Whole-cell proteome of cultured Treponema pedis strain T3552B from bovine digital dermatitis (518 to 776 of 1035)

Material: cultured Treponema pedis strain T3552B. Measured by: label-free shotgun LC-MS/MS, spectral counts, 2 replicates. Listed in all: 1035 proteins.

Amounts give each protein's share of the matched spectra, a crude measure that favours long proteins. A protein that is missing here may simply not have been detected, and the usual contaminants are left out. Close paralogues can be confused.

- TPE_0740 (Anti-sigma factor antagonist) [S6A347]	0.048%
- TPE_2762 (Rpn family recombination-promoting nuclease/putative transposase) [S6A9A5]	0.048%
- TPE_1543 (gamma-glutamyl-gamma-aminobutyrate hydrolase) [S6A055]	0.048%
- nrdB (Ribonucleoside-diphosphate reductase subunit beta) [A0A0B7GXB1]	0.048%
- TPE_0916 (NADH dehydrogenase (Ubiquinone) 24 kDa subunit) [S5ZLF9]	0.048%
- HMPREF9195_01187 (Glyceraldehyde-3-phosphate dehydrogenase) [A0AA87NQA6]	0.048%
- HMPREF9195_02249 (Flagellar motor switch protein FliG) [A0AA87TE21]	0.048%
- FUT82_15250 (Paraslipin) [A0A0B7GXI6]	0.048%
- HMPREF9195_01723 (Elongation factor G) [A0AA87TE98]	0.048%
- TPE_1909 (Transcriptional regulator) [S6A0V2]	0.048%
- TPE_2048 (Aminotransferase) [S5ZPH2]	0.048%
- TPE_0463 (ATP-dependent helicase HrpA) [S6A7Z8]	0.048%
- metG (Methionine--tRNA ligase) [A0A0B7GWC0]	0.048%
- sA (Cell division protein FtsA) [S6A1D9]	0.048%
- TPE_0440 (PTS system transporter subunit IIA) [S6A2S9]	0.048%
- nif3 (GTP cyclohydrolase 1 type 2 homolog) [S6A1X0]	0.048%
- TPE_1209 (Lipoprotein) [S6A8E8]	0.048%
- hutU (Urocanate hydratase) [A0A0B7GRK8]	0.048%
- TPE_0926 (Uncharacterized protein) [S5ZLG8]	0.048%
- TPE_0146 (Flagellar synthesis regulator FleN) [S5ZJD3]	0.048%
- TPE_0976 (Signal peptidase I) [S5ZLL5]	0.048%
- TPE_0061 (Betaine reductase complex component B subunitgamma) [S6A7R8]	0.048%
- TPE_0280 (Dicarboxylate transporter periplasmic dicarboxylate-binding protein) [S6A2L2]	0.048%
- TPE_2184 (Methyl-accepting chemotaxis protein) [S6A1G6]	0.044%
- TPE_0314 (Permease) [S5ZRY0]	0.044%
- TPE_0579 (Permease) [S5ZSL6]	0.044%
- TPE_1550 (Lipoprotein) [S5ZUZ7]	0.044%
- TPE_1102 (NifU family protein) [S5ZZD1]	0.044%
- TPE_0416 (tRNA synthetase, class II) [S5ZK22]	0.044%
- eno (Enolase) [A0AAE6M6D2]	0.044%
- FUT82_14460 (Uncharacterized protein) [A0A0B7GZG6]	0.044%
- TPE_2253 (Oxidoreductase, FAD-dependent) [S5ZQ10]	0.044%
- TPE_1941 (Uncharacterized protein) [S5ZVS3]	0.044%
- TPE_1820 ((3R)-hydroxymyristoyl-ACP dehydratase) [S6A8R6]	0.044%
- tpn32 (MscS family small conductance mechanosenstiveion channel) [S6A0L1]	0.044%
- TPE_0424 (DUF4153 domain-containing protein) [S5ZS79]	0.044%
- htpG (Chaperone protein HtpG) [A0A0B7GZ45]	0.044%
- grdB-2 (Glycine reductase complex selenoprotein GrdB2) [S6A4P0]	0.044%
- TPE_0432 (Uncharacterized protein) [S5ZY47]	0.044%
- TPE_1829 (PhoH-like protein) [S6A0Q5]	0.044%
- hgdC ((R)-hydroxyglutaryl-CoA dehydratase activator) [S6A7Z2]	0.044%
- TPE_0137 (Methyl-accepting chemotaxis protein) [S5ZXA3]	0.044%
- lysS (Lysine--tRNA ligase) [A0A0B7GX24]	0.044%
- TPE_1811 (Probable transcriptional regulatory protein TPE_1811) [S5ZVG9]	0.044%
- purE (Phosphoribosylaminoimidazole carboxylase) [S5ZWZ9]	0.044%
- lspA (Lipoprotein signal peptidase) [S5ZWK0]	0.044%
- TPE_1064 (Uncharacterized protein) [S5ZTV4]	0.044%
- TPE_0526 (Type 11 methyltransferase) [S5ZKB6]	0.044%
- TPE_1733 (RNA methyltransferase) [S5ZNP0]	0.044%
- nqrB (Ion-translocating oxidoreductase complex subunit D) [S5ZM51]	0.044%
- TPE_1091 (MFS transporter) [S5ZLZ5]	0.044%
- HMPREF9195_01244 (DUF5940 domain-containing protein) [A0AA87TGM3]	0.044%
- TPE_2356 (Transporter) [S5ZWP9]	0.044%
- tpl (Tyrosine phenol-lyase) [A0A0B7GY79]	0.044%
- TPE_1678 (WecB/TagA/CpsF family glycosyl transferase) [S5ZV82]	0.044%
- sodC (Superoxide dismutase) [S5ZKF1]	0.044%
- FUT82_07420 (Lipoprotein) [A0A0B7H077]	0.044%
- TPE_0472 (TetR family transcriptional regulator) [S5ZY74]	0.044%
- gltX (Glutamate--tRNA ligase) [A0A0B7GWK5]	0.044%
- TPE_0012 (Uncharacterized protein) [S5ZR58]	0.044%
- TPE_2443 (Uncharacterized protein) [S5ZQH7]	0.044%
- HMPREF9195_01411 (5'-Nucleotidase C-terminal domain-containing protein) [A0AA87NRB0]	0.044%
- TPE_0277 (Methyl-accepting chemotaxis protein) [S5ZXT0]	0.044%
- TPE_1547 (Metallo-beta-lactamase) [S5ZN75]	0.044%
- TPE_0545 (Uncharacterized protein) [S6A2X2]	0.044%
- TPE_2019 (shikimate dehydrogenase (NADP(+))) [S6A145]	0.044%
- TPE_0013 (SPFH domain-containing protein) [S6A2A9]	0.044%
- recA (Protein RecA) [A0A0B7H0C5]	0.044%
- cadA (P-type Zn(2+) transporter) [S5ZWR5]	0.044%
- TPE_0011 (TPM domain-containing protein) [S6A7Q8]	0.044%
- ftsH (ATP-dependent zinc metalloprotease FtsH) [A0A0B7GPU4]	0.04%
- TPE_1674 (Galactokinase) [S6A474]	0.039%
- pcaC (Radical SAM domain-containing protein) [S5ZVD9]	0.039%
- TPE_1416 (Glyoxalase) [S6A3W5]	0.039%
- FUT82_03555 (Flagellar filament outer layer protein FlaA) [A0A0B7GZY4]	0.039%
- HMPREF9195_00385 (Flagellin) [A0AA87NND2]	0.039%
- TPE_0731 (Mannosylglycerate hydrolase MGH1-like glycoside hydrolase domain-containing protein) [S5ZKY4]	0.039%
- TPE_1866 (Polyprenyl synthetase) [S5ZVL3]	0.039%
- FUT82_10535 (Pyruvate, phosphate dikinase) [A0AAE6IU69]	0.039%
- TPE_1125 (DUF1490 domain-containing protein) [S6A3J6]	0.039%
- HMPREF9195_00015 (Flagellar filament outer layer protein FlaA) [A0AA87NS52]	0.039%
- TPE_2319 (Patatin) [S6A1M4]	0.039%
- TPE_1004 (PDZ domain-containing protein) [S5ZTN6]	0.039%
- TPE_1137 (ABC transporter ATP-binding protein/peptidase) [S5ZZF3]	0.039%
- rpsB (Small ribosomal subunit protein uS2) [A0A0B7GX46]	0.039%
- TPE_2098 (UPF0340 protein TPE_2098) [S5ZPP3]	0.039%
- HMPREF9195_00325 (Methyl-accepting chemotaxis protein) [A0AA87NN47]	0.039%
- TPE_1943 (DUF3108 domain-containing protein) [S5ZP73]	0.039%
- TPE_1189 (Aldehyde dehydrogenase) [S6A8E4]	0.039%
- TPE_1526 (PTS transporter subunit IIA-likenitrogen-regulatory protein PtsN) [S6A418]	0.039%
- sdhB (L-serine dehydratase) [S5ZXI8]	0.039%
- TPE_0977 (Outer membrane lipoprotein carrier protein LolA) [S5ZZ41]	0.039%
- TPE_2661 (5-nitroimidazole antibiotic resistance protein) [S6A272]	0.039%
- TPE_0566 (Uncharacterized protein) [S5ZKJ1]	0.039%
- rho (Transcription termination factor Rho) [A0AA87NL78]	0.039%
- TPE_0734 (Uncharacterized protein) [S5ZSY7]	0.039%
- TPE_0542 (Methyl-accepting chemotaxis protein) [S5ZYC2]	0.039%
- TPE_0759 (Sodium/dicarboxylate symporter) [S5ZT12]	0.039%
- TPE_2383 (GAF domain/HD) [S5ZQC7]	0.039%
- fliA (RNA polymerase sigma factor WhiG) [S5ZYF3]	0.039%
- hppA (Putative K(+)-stimulated pyrophosphate-energized sodium pump) [A0AA87NN75]	0.039%
- TPE_0670 (MFS transporter) [S6A323]	0.039%
- TPE_1663 (DNA-binding protein/PTS system, IIA component) [S5ZV71]	0.039%
- clpX (ATP-dependent Clp protease ATP-binding subunit ClpX) [A0A0B7GR45]	0.039%
- TPE_0576 (TIGR02757 family protein) [S5ZKK0]	0.039%
- TPE_0394 (Uncharacterized protein) [S5ZS52]	0.039%
- TPE_0052 (Rpn family recombination-promoting nuclease/putative transposase) [S5ZRC0]	0.039%
- TPE_2150 (Zinc metalloprotease) [S6A8Y2]	0.039%
- TPE_0957 (Lipoprotein) [S5ZZ34]	0.039%
- TPE_2514 (Lipoprotein) [S6A508]	0.035%
- TPE_0144 (Alpha-amylase) [S5ZRJ3]	0.035%
- TPE_0940 (Lipoprotein) [S6A3C4]	0.035%
- TPE_0634 (DNA-binding protein) [S5ZSQ4]	0.035%
- cheR (CheR methyltransferase, SAM binding domain protein) [A0A0B7GXL6]	0.035%
- TPE_0535 (ABC transporter permease) [S6A2W8]	0.035%
- TPE_1742 (Oleoyl-ACP hydrolase) [S6A491]	0.035%
- TPE_2371 (ATPase AAA) [S5ZWR2]	0.035%
- TPE_0849 (Phosphatidylglycerol lysyltransferase C-terminal domain-containing protein) [S5ZT83]	0.035%
- TPE_2449 (Glycosyl hydrolase) [S6A1V1]	0.035%
- TPE_0370 (Ig-like domain-containing protein) [S6A2Q0]	0.035%
- TPE_0582 (Thioredoxin, selenocysteine-containing) [S5ZYG1]	0.035%
- accB (Biotin carboxyl carrier protein of acetyl-CoA carboxylase) [S6A4K0]	0.035%
- xth (Exodeoxyribonuclease III) [S5ZQX8]	0.035%
- TPE_2800 (Outer membrane protein beta-barrel domain-containing protein) [S5ZRD7]	0.035%
- TPE_2453 (Binding-protein-dependent transport system innermembrane protein) [S5ZQI5]	0.035%
- TPE_0886 (Hydrolase) [S5ZLC7]	0.035%
- TPE_2116 (TPR protein) [S5ZW78]	0.035%
- TPE_1077 (DUF2225 domain-containing protein) [S5ZZB8]	0.035%
- TPE_1435 (ABC transporter ATP-binding protein/permease) [S5ZUQ6]	0.035%
- TPE_1806 (ABC transporter) [S5ZVG7]	0.035%
- TPE_1033 (ParA family ATPase) [S6A8B3]	0.035%
- TPE_2749 (Uncharacterized protein) [S6A5B4]	0.035%
- TPE_0350 (Lipoprotein) [S6A2P1]	0.035%
- TPE_1750 (Sporulation repeat-containing protein) [S6A8Q2]	0.035%
- rplK (Large ribosomal subunit protein uL11) [A0A0B7GUF1]	0.035%
- rny (Ribonuclease Y) [A0A0B7GVG2]	0.035%
- rfbB (dTDP-glucose 4,6-dehydratase) [A0AAE6IU74]	0.035%
- TPE_1071 (TPR protein) [S5ZLX7]	0.035%
- cheB (Protein-glutamate methylesterase/protein-glutamine glutaminase) [A0A0B7GRT4]	0.035%
- HMPREF9195_01236 (Flagellin) [A0AA87NQR5]	0.035%
- TPE_1933 (Uncharacterized protein) [S5ZP62]	0.035%
- TPE_0398 (Pyridoxal phosphate homeostasis protein) [S6A7Y5]	0.035%
- TPE_1830 (HD domain-containing protein) [S6A8R8]	0.035%
- TPE_2323 (Acetyl hydrolase) [S5ZQ75]	0.035%
- TPE_1814 (ATPase AAA) [S6A0P6]	0.035%
- TPE_2740 (Uncharacterized protein) [S5ZR98]	0.035%
- TPE_1145 (Iron compound ABC transporter periplasmic iron compound-binding protein) [S5ZU07]	0.031%
- TPE_0471 (PD-(D/E)XK nuclease superfamily protein) [S5ZK66]	0.031%
- HMPREF9195_00036 (DUF3798 domain-containing protein) [A0AA87NW78]	0.031%
- nqrE (Na(+)-translocating NADH-quinone reductase, E subunit) [S5ZU30]	0.031%
- TPE_2761 (Uncharacterized protein) [S6A2B4]	0.031%
- TPE_2789 (Lipoprotein) [S6A5C8]	0.031%
- TPE_0563 (Flavodoxin) [S6A818]	0.031%
- TPE_2317 (N-acetyltransferase domain-containing protein) [S6A4U5]	0.031%
- guaA (GMP synthase [glutamine-hydrolyzing]) [A0AAE6M8Q4]	0.031%
- TPHV1_100007 (Choline/ethanolamine kinase) [A0A0B7GT37]	0.031%
- rnfC (Ion-translocating oxidoreductase complex subunit C) [A0A0B7GX01]	0.031%
- TPE_2241 (HEAT repeat domain-containing protein) [S5ZWF3]	0.031%
- TPE_1413 (ABC transporter permease) [S5ZZW2]	0.031%
- TPE_2465 (Lipoprotein) [S6A946]	0.031%
- TPE_0264 (TrkA family protein) [S5ZRT6]	0.031%
- ffh (Signal recognition particle protein) [A0AAE6IUB6]	0.031%
- TPE_2225 (Uncharacterized protein) [S6A8Z7]	0.031%
- HMPREF9195_00542 (thymidine phosphorylase) [A0AA87TFQ6]	0.031%
- fleN (Flagellar synthesis regulator FleN) [S6A2Y7]	0.031%
- TPE_1528 (Uncharacterized protein) [S6A044]	0.031%
- TPE_0823 (Peptidase family S41) [S6A871]	0.031%
- TPE_1940 (Phosphoribosyl transferase) [S6A8U0]	0.031%
- TPE_1919 (Uncharacterized protein) [S6A0W0]	0.031%
- deoD (Uridine phosphorylase) [A0A0B7GV64]	0.031%
- gcp (tRNA N6-adenosine threonylcarbamoyltransferase) [S5ZTY0]	0.031%
- TPE_2684 (Lipoprotein) [S6A588]	0.031%
- TPE_0513 (Uncharacterized protein) [S6A808]	0.031%
- TPE_2537 (Uncharacterized protein) [S6A960]	0.031%
- TPE_0730 (Lipoprotein) [S6A344]	0.031%
- TPE_0281 (Lipoprotein) [S5ZJQ0]	0.031%
- TPE_2506 (OmpA protein) [S6A1Y0]	0.031%
- tig (Trigger factor) [A0AAE6M8H5]	0.031%
- TPE_1760 (TVP38/TMEM64 family membrane protein) [S6A8Q4]	0.031%
- rplN (Large ribosomal subunit protein uL14) [A0A0B7H2R9]	0.031%
- TPE_2250 (YCII-related domain-containing protein) [S6A902]	0.031%
- TPE_2090 (Peptide ABC transporter permease) [S6A8X0]	0.031%
- TPE_1115 (Iron-sulfur cluster-binding protein) [S6A3J3]	0.031%
- TPE_1488 (Type IV pilus assembly PilZ) [S6A009]	0.031%
- TPE_0907 (NeuB) [S5ZZ09]	0.031%
- sufB (Fe-S cluster assembly protein SufB) [A0A0B7GT40]	0.031%
- TPE_0537 (GntR family transcriptional regulator) [S5ZYB7]	0.031%
- TPE_0507 (Iron-containing alcohol dehydrogenase) [S5ZY94]	0.031%
- TPE_0045 (Pallilysin beta barrel domain-containing protein) [S5ZX21]	0.031%
- ychF (Ribosome-binding ATPase YchF) [A0AA87NRC4]	0.031%
- rplE (Large ribosomal subunit protein uL5) [A0AA87TFT1]	0.031%
- TPE_0010 (Serine phosphatase RsbU) [S5ZWT8]	0.031%
- TPE_0029 (ATPase AAA) [S5ZJ35]	0.031%
- TPE_1934 (HD domain-containing protein) [S6A0X3]	0.031%
- HMPREF9195_01563 (Flagellar hook protein FlgE) [A0AA87NRA0]	0.031%
- TPE_1558 (ABC-2 type transport system permease protein) [S6A077]	0.031%
- TPE_1422 (RelA/SpoT) [S5ZMU2]	0.026%
- TPE_1569 (Lipoprotein) [S6A8M0]	0.026%
- TPHV1_90042 (Leucine carboxyl methyltransferase) [A0A0B7GY22]	0.026%
- TPE_0666 (AMP-binding protein) [S5ZKT0]	0.026%
- TPE_1167 (Precorrin-2 C(20)-methyltransferase) [S5ZM46]	0.026%
- TPE_1370 (ABC transporter ATP-binding protein/permease) [S5ZUK1]	0.026%
- TPE_1424 (HU family DNA-binding protein) [S6A8J1]	0.026%
- HMPREF9195_01616 (Pyruvate, phosphate dikinase) [A0AA87NSD1]	0.026%
- TPE_0788 (ABC-2 type transporter transmembrane domain-containing protein) [S6A864]	0.026%
- infB (Translation initiation factor IF-2) [A0AAE6IRQ9]	0.026%
- TPE_0885 (YggT family protein) [S6A3A3]	0.026%
- TPE_2505 (Lipoprotein) [S5ZQP3]	0.026%
- TPE_1290 (DUF4469 domain-containing protein) [S5ZUB4]	0.026%
- feoA (Ferrous iron transporter A) [S6A7Y1]	0.026%
- TPE_0169 (Uncharacterized protein) [S5ZRL3]	0.026%
- TPE_1134 (Glutaredoxin domain-containing protein) [S5ZU01]	0.026%
- TPE_2198 (YbbR-like protein) [S5ZPW1]	0.026%
- TPE_1185 (DUF2179 domain-containing protein) [S5ZU36]	0.026%
- TPE_0602 (Flagellar protein) [S5ZYH4]	0.026%
- TPE_1879 (Putative RNA methyltransferase) [S6A0T3]	0.026%
- TPE_0353 (Arsenite methyltransferase) [S6A7X6]	0.026%
- TPE_0667 (ParB-like nuclease) [S5ZYL7]	0.026%
- TPE_0182 (Alpha/beta fold family hydrolase) [S5ZXF2]	0.026%
- HMPREF9195_00485 (Glycine reductase complex component B subunit gamma) [A0AA87TFP9]	0.026%
- FUT82_15255 (Paraslipin) [A0A0B7H044]	0.026%
- TPE_1082 (Transcriptional coactivator p15 (PC4) C-terminal domain-containing protein) [S5ZZC1]	0.026%
- TPE_0160 (Sarcosine reductase complex component B subunitalpha) [S6A2H8]	0.026%
- TPE_2357 (Ferredoxin, 2(4Fe-4S)) [S6A4V7]	0.026%
- TPE_1382 (Methyl-accepting chemotaxis protein) [S5ZMQ5]	0.026%
- TPE_1319 (Uncharacterized protein) [S6A8H0]	0.026%
- TPE_1374 (Outer membrane protein beta-barrel domain-containing protein) [S6A8I1]	0.026%
- thrS (Threonine--tRNA ligase) [A0A0B7GZ01]	0.026%
- TPE_1238 (Uncharacterized protein) [S5ZZL3]	0.026%
- topA (DNA topoisomerase 1) [A0AAE6ISX4]	0.026%
- TPE_2138 (Uncharacterized protein) [S5ZPS6]	0.026%
- pheS (phenylalanine--tRNA ligase) [A0A0B7GVG9]	0.026%
- serS (Serine--tRNA ligase) [A0A0B7GRK3]	0.026%
- tilS (tRNA(Ile)-lysidine synthase) [A0A0B7GWN7]	0.026%
- TPE_1249 (arsenite-transporting ATPase) [S6A8F6]	0.026%
- TPE_1792 (V-type ATP synthase subunit E) [S6A4A4]	0.026%
- TPE_1772 (Lipoprotein) [S6A499]	0.026%
- HMPREF9195_01906 (Transketolase) [A0AA87TEG7]	0.026%
- TPE_1039 (GntR family transcriptional regulator) [S5ZTR7]	0.026%
- prs (ribose-phosphate diphosphokinase) [A0A0B7GTB7]	0.026%
- TPE_1875 (GrdX protein) [S6A8S7]	0.026%
- TPE_0347 (Guanylate cyclase domain-containing protein) [S5ZXZ1]	0.026%
- TPE_2771 (DNA topoisomerase (ATP-hydrolyzing)) [S6A2B9]	0.026%
- cheW (Chemotaxis protein CheW) [A0A0B7GQA5]	0.026%
- FUT82_12825 (Crp/Fnr family transcriptional regulator) [A0A0B7H1V2]	0.026%
- TPE_0958 (ATPase AAA) [S6A898]	0.026%
- TPE_2216 (Sigma-54 dependent transcriptional regulator/response regulator) [S5ZWD4]	0.026%
- TPE_1893 (Neutral zinc metallopeptidase) [S5ZP14]	0.026%
- asnS (Asparagine--tRNA ligase) [A0A0B7GZ50]	0.026%
- TPE_0341 (2-dehydropantoate 2-reductase) [S5ZJV2]	0.026%
- TPE_0541 (HPt domain-containing protein) [S5ZKE0]	0.026%
- TPE_0726 (Surface antigen) [S5ZKX9]	0.026%
- HMPREF9195_01180 (FeS assembly protein SufB) [A0AA87TEZ7]	0.026%
- TPE_1542 (Arginine/agmatine antiporter) [S5ZN68]	0.026%
- TPE_2786 (diguanylate cyclase) [S6A2C8]	0.026%
- mraW (Ribosomal RNA small subunit methyltransferase H) [S6A1E2]	0.026%
- TPE_2393 (Iron-sulfur cluster-binding protein) [S5ZQD3]	0.026%
- TPE_2716 (Diguanylate cyclase) [S6A295]	0.026%
- TPE_2712 (Lipoprotein) [S6A995]	0.026%